Macaca mulatta VAMP2 Vesicle-associated membrane protein 2

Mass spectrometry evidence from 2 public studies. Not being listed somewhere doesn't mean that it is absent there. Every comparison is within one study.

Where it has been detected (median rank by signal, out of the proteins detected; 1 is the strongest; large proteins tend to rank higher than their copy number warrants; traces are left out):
entorhinal cortex; #38 of 1300 (1 study)
primary visual cortex; #61 of 1200 (1 study)
dorsolateral prefrontal cortex; #80 of 1100 (1 study)

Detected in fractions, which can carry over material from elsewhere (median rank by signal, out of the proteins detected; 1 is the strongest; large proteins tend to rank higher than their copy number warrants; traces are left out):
prefrontal cortex, heat-stable fraction; #220 of 1200 (1 study)